**ispB, OCTAPRENYL-DIPHOSPHATE SYNTHASE in Helicobacter pylori [Q9ZMJ4]**

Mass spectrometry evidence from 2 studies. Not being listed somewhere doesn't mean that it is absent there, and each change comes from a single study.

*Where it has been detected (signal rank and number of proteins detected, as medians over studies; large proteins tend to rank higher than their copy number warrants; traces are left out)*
cultured cells	#840 of 1900 (2 studies, 620 to 1100)

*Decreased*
trypsin shaving vs no trypsin, 10 min, unfixed cells [shaving supernatant of live Helicobacter pylori strain J99 cells]: 2.3x (n=4)
trypsin shaving vs no trypsin, 20 min, unfixed cells [shaving supernatant of live Helicobacter pylori strain J99 cells]: 2.4x (n=4)
trypsin shaving vs no trypsin, 30 min, unfixed cells [shaving supernatant of live Helicobacter pylori strain J99 cells]: 2.1x (n=4)